Title: CTHT_0024020 Adenylosuccinate lyase, Chaetomium thermophilum

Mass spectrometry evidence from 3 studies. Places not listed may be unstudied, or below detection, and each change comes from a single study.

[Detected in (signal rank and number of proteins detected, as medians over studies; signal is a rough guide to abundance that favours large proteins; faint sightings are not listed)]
mycelium | no. 220 of 3700 (1 study)
cultured cells | no. 270 of 5000 (1 study)

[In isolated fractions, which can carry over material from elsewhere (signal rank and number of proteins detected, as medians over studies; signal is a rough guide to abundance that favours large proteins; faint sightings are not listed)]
cultured cells, high-molecular-weight SEC fractions | no. 87 of 3000 (1 study)